## cdc42 Cell division control protein 42 homolog, Schizosaccharomyces pombe

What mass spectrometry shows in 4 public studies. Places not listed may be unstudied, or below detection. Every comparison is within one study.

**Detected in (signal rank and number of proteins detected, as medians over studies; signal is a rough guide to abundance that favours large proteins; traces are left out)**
• cultured cells | no. 700 of 2400 (4 studies, 560 to 1300)

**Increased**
• fission yeast p41-nmt1:slp1 cells grown in EMM | thiamine (4 h, slp1 repression) vs 0 h | 1.8-fold (n=4)
• fission yeast p41-nmt1:slp1 cells grown in EMM | thiamine (5 h, slp1 repression) vs 0 h | 1.8-fold (n=4)
• fission yeast p41-nmt1:slp1 cells grown in EMM | thiamine (6 h, slp1 repression) vs 0 h | 1.8-fold (n=4)